# Protein transport protein sec16 (SEC16A) in Macaca fascicularis [A0A2K5UWU8]

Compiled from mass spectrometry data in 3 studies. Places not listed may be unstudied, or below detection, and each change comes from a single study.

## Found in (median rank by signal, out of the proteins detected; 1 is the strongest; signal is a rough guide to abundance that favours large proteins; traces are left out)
  liver	no. 2500 of 4300 (1 study)
  cerebral cortex	no. 3500 of 5300 (1 study)

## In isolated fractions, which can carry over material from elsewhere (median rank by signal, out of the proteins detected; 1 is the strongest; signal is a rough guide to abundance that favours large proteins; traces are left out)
  cerebral cortex, synaptosomes	no. 1500 of 7900 (1 study)